ltv1, Protein LTV1, Schizosaccharomyces pombe [Q10191]

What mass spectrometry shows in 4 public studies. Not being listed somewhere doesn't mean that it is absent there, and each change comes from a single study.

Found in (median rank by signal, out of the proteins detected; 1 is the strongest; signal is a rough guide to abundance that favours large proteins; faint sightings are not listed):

cultured cells; no. 1600 of 3000 (2 studies, 1400 to 1800)

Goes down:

Schizosaccharomyces pombe whole-cell lysates; phosphate-free medium for 4 h vs before starvation: 1.6x
Schizosaccharomyces pombe whole-cell lysates; phosphate-free medium for 8 h vs before starvation: 1.8x
Schizosaccharomyces pombe whole-cell lysates; phosphate-free medium for 12 h vs before starvation: 1.8x
Schizosaccharomyces pombe whole-cell lysates; phosphate-free medium for 24 h vs before starvation: 1.5x
culture medium of Schizosaccharomyces pombe cells grown in defined synthetic medium for 12 h; phosphate starvation for 12 h vs phosphate-replete medium: 2x (n=3)